**Arabidopsis thaliana 2-methoxy-6-polyprenyl-1,4-benzoquinol methylase, mitochondrial (COQ5)**

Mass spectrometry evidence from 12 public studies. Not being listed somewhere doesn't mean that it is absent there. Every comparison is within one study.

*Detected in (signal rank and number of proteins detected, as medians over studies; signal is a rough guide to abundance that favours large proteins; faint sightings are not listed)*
seed; no. 1900 of 7800 (1 study)
dry seed; no. 1500 of 2800 (1 study)
root; no. 2900 of 6200 (2 studies, 2800 to 3000)
cultured cells; no. 3100 of 5100 (2 studies, 2100 to 4200)
seedling; no. 3400 of 5300 (2 studies, 3000 to 3900)
cell suspension culture; no. 3300 of 4800 (1 study)
whole plant; no. 6900 of 10000 (1 study)

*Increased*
imbibed (48 h) vs after-ripened seeds, monosomal fraction, in seeds of Arabidopsis thaliana accession Cvi-0: 2.4-fold (n=3)
Cvi-0 vs Col-0, imbibed seeds, monosomal fraction, in seeds of Arabidopsis thaliana accession Cvi-0 vs seeds of Arabidopsis thaliana accession Col-0: 3.4-fold (n=3)
150 mM NaCl for 2 days vs untreated, in Col-0, in seedlings of Arabidopsis thaliana Col-0: 1.5-fold (n=3)
lon1-1 mutant vs wild type Col-0, in 8-day-old dark-grown seedlings of Arabidopsis thaliana: 1.8-fold (n=3)